# Bacteroides thetaiotaomicron BT_0831 – ATP-dependent RNA helicase

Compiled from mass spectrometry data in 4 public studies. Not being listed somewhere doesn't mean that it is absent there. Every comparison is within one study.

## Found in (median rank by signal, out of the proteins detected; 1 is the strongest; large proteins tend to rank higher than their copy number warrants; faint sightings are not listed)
cultured cells — rank 800 of 2000 (3 studies, 760 to 840)
cultured cells (Bacteroides thetaiotaomicron with Agathobacter rectalis) — rank 860 of 2000 (1 study)

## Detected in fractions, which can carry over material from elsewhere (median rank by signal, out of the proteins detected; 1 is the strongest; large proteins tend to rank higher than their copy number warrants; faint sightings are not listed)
cultured cells, membranes — rank 520 of 3200 (1 study)